# Mus musculus Rnf4 E3 ubiquitin-protein ligase RNF4

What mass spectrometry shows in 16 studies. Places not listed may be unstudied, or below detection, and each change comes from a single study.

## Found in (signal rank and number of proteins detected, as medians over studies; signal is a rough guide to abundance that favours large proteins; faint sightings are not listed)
- microglia — #4300 of 8300 (2 studies, 4300 to 4400)
- neural progenitor cells — #4100 of 6300 (1 study)

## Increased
- CD3/CD28 activation for 24 h vs non-stimulated, empty vector [primary CD4+ T cells from mice transduced with an empty vector]: 3.9-fold (n=4)
- CD3/CD28 activation for 48 h vs non-stimulated, empty vector [primary CD4+ T cells from mice transduced with an empty vector]: 5.5-fold (n=4)
- 2i + LIF medium vs serum + LIF medium [chromatin purified by SPACE from 46C mouse embryonic stem cells]: 1.5-fold (n=2)

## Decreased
- Myc knockout vs control [splenic follicular B cells from mice, sorted and activated in culture with anti-IgM and IL-4 for 24 h]: 7.7-fold (n=3)
- midostaurin (100 nM, 24 h) vs untreated [subcellular fractions of mouse Ba/F3 cells expressing FLT3-ITD in the juxtamembrane domain]: 3.4-fold (n=3)
- CYLD-deficient vs wild-type, day 3 of reprogramming [mouse embryonic fibroblasts and early iPSC colonies during reprogramming with Yamanaka factors]: 1.9-fold (n=3)
- CYLD-deficient vs wild-type, day 4 of reprogramming [mouse embryonic fibroblasts and early iPSC colonies during reprogramming with Yamanaka factors]: 2-fold (n=3)
- Ctu1 knockout vs control, both with 50 nM rapamycin [mouse EPP2 pancreatic cancer cells with doxycycline-induced Cas9]: 1.7-fold (n=5)
- Elp3 knockout vs control, both with 50 nM rapamycin [mouse EPP2 pancreatic cancer cells with doxycycline-induced Cas9]: 2-fold (n=5)
- 50 nM rapamycin (40 h) vs DMSO in Elp3 knockout cells [mouse EPP2 pancreatic cancer cells with doxycycline-induced Cas9]: 1.5-fold (n=5)
- 24 h 2D culture of primary hepatocytes vs whole liver [primary hepatocytes isolated from liver of adult male C57BL/6NTac mice and 2D-cultured vs liver of adult male C57BL/6NTac mice]: quantified only in Liver (n=8)
- 4 weeks vs 1 week of age [spleen of C57BL/6J mice]: 1.6-fold (n=10)

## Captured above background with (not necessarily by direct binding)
- HA-IKZF1 wild-type pull-down vs control cells pull-down [anti-HA pull-downs from mouse B3 pre-B cells]: quantified only in IKZF1 wild type (n=3)

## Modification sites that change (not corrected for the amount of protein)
- S98 phosphorylation (Q9QZS2): chronic insulin vs untreated, both insulin-stimulated [mouse 3T3-L1 adipocytes differentiated in culture]: 1.8-fold higher (n=4)
- S98 phosphorylation (Q9QZS2): quizartinib (24 h) vs untreated [mouse Ba/F3 cells expressing FLT3-ITD with the insertion in the juxtamembrane domain]: 2.3-fold lower (n=4)
- S98 phosphorylation (Q9QZS2): HBSS starvation (1 h) vs fed DMEM, in ULK1-re-expressing cells [ULK1/ULK2 double knockout mouse embryonic fibroblasts]: 1.9-fold lower (n=5)
- S98 and/or S99 phosphorylation (Q9QZS2): 450 mOsm/l medium vs 350 mOsm/l control, both at 37 °C [quiescent primary lung fibroblasts from mice, grown to confluence in culture]: 1.5-fold higher (n=2)
- S99 phosphorylation (Q9QZS2): chronic insulin vs untreated, both insulin-stimulated [mouse 3T3-L1 adipocytes differentiated in culture]: 1.8-fold higher (n=4)
- S99 phosphorylation (Q9QZS2): quizartinib (24 h) vs untreated [mouse Ba/F3 cells expressing FLT3-ITD with the insertion in the juxtamembrane domain]: 2.4-fold lower (n=4)
- S99 phosphorylation (Q9QZS2): HBSS starvation (1 h) vs fed DMEM, in ULK1-re-expressing cells [ULK1/ULK2 double knockout mouse embryonic fibroblasts]: 2-fold lower (n=5)